**Pseudomonas putida suhB (Extragenic suppressor protein SuhB)**

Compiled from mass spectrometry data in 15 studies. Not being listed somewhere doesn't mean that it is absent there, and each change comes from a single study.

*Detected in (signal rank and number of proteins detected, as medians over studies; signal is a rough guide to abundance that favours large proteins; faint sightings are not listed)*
- cultured cells  no. 360 of 2000 (14 studies, middle half 270 to 420)

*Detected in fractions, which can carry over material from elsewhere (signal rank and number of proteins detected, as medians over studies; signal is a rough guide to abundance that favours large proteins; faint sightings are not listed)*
- cultured cells, membranes  no. 240 of 2400 (1 study)

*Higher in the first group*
- engineered Pseudomonas putida KT2440 strain grown in M9 minimal medium | p-coumarate added to D-alanine and L-malate vs D-alanine and L-malate alone | 1.6x (n=3)

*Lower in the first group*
- Pseudomonas putida KT2440 isoprenol-producing CRISPRi strains | CRISPRi of PP_0813, PP_0814, PP_1769 vs control strain | 1.5x (n=3)
- Pseudomonas putida KT2440 cells in early exponential growth | 30 mM NaF vs no NaF in PP_3125 deletion | 1.8x (n=3)
- Pseudomonas putida KT2440 cells in early exponential growth | 0.2 mM NaF vs no NaF in crcB deletion | 1.5x (n=3)